Heart metabolites in NSG mice 6 h after a Fasnall injection compared with controls

Female NSG mice were given 10 mg/kg Fasnall intraperitoneally, and whole hearts were collected 6 h later for targeted LC-MS. Fasnall was introduced as a fatty acid synthase inhibitor, but it also blocks mitochondrial respiratory Complex I. Blocking Complex I raises NADH, which slows the TCA cycle and can lead to malonyl-CoA build-up that resembles direct FASN inhibition.

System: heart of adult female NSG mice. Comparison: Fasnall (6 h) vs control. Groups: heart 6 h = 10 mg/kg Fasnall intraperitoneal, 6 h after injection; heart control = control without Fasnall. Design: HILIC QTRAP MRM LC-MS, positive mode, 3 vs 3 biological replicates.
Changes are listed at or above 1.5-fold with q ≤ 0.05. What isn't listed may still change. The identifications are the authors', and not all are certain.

Of 115 compounds tested, 8 were higher and 5 lower in “heart 6 h” than in “heart control”.

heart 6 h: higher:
Malonyl-CoA: 5.9×, 3/3 agree, q=0.03; Myristoyl-CoA: 3.9×, 3/3 agree, q=0.02; Acetyl-CoA: 2.6×, 3/3 agree, q=0.02; CAR 14:1: 2.2×, 3/3 agree, q=0.03; CAR 16:1: 2.2×, 3/3 agree, q=0.05; CAR 12:0: 2×, 3/3 agree, q=0.02; Pantothenic acid: 1.8×, 3/3 agree, q=0.04; CAR 8:0: 1.7×, 3/3 agree, q=0.03.

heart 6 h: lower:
Carnosine: 2.9×, 3/3 agree, q=0.006; beta-Alanine: 2.6×, 3/3 agree, q=0.01; GABA: 1.8×, 3/3 agree, q=0.04; trans-4-Hydroxyproline: 1.7×, 3/3 agree, q=0.03; Pyroglutamic acid: 1.6×, 3/3 agree, q=0.03.

Malonyl-CoA, acetyl-CoA and myristoyl-CoA rise together with several medium- and long-chain acylcarnitines, which fits the malonyl-CoA accumulation the authors link to Complex I blockade. Carnosine and beta-alanine are already lower at 15 min, which is too fast for this slowly turned-over dipeptide. Their decrease may therefore reflect differences between the control and treated animals rather than the drug.